# Protein differences between press pulp and unpressed shoot biomass of perennial ryegrass (Lolium perenne)

When fresh perennial ryegrass shoots are screw pressed, the fibrous pulp left behind retains cell walls and material that is not released into the juice. Comparing the pulp with the unpressed biomass indicates which proteins are preferentially retained in this residue. Most proteins were identified using sequences of the related model grass Brachypodium distachyon.

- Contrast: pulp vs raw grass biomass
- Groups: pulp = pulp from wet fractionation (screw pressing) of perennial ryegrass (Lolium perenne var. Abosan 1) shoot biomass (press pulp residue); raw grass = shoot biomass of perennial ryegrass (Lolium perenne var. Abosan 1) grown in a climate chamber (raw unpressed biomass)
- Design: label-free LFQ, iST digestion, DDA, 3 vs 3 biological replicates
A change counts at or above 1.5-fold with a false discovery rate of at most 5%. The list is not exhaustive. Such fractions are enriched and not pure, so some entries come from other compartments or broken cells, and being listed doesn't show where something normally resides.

Of 368 proteins compared, 6 were higher and none lower in “pulp” than in “raw grass”.

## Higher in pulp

| id | protein | fold change | replicates agreeing |
| --- | --- | --- | --- |
| LOC100822901 | beta-glucosidase | 2.1× | 3/3 |
| I1GMD6 | Histone H4 | 1.6× | 3/3 |

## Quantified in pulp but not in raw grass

| id | description | replicates detected |
| --- | --- | --- |
| LOC100846247 | beta-glucosidase | 3/3 |
| I1H1Z7 | Large ribosomal subunit protein uL6 alpha-beta domain-containing protein | 3/3 |
| BRADI_3g34077v3 | Mitochondrial carnitine/acylcarnitine carrier-like protein | 3/3 |
| LOC100822260 | Cytochrome c domain-containing protein | 3/3 |

The few proteins enriched in the pulp include two beta-glucosidases, a cytochrome c domain-containing protein and histone H4, while none were found lower. Retention of beta-glucosidases may reflect their association with cell walls or other insoluble material.